LOC100216750 – Histone H2A, Zea mays

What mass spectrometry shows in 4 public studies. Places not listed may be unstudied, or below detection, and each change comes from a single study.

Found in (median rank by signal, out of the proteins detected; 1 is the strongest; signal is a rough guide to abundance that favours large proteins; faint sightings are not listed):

• leaf (Zea mays with Bipolaris maydis)	rank 210 of 680 (1 study)
• embryo	rank 430 of 1700 (1 study)
• leaf	rank 450 of 1500 (2 studies, 300 to 600)
• callus	rank 470 of 1100 (1 study)

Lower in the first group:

• callus induced in culture from immature zygotic embryos of maize Tuxpeño VS-535 vs immature zygotic embryos of maize Tuxpeño VS-535 | callus induced from immature embryo (one month) vs immature embryo | quantified only in Immature embryo (n=3)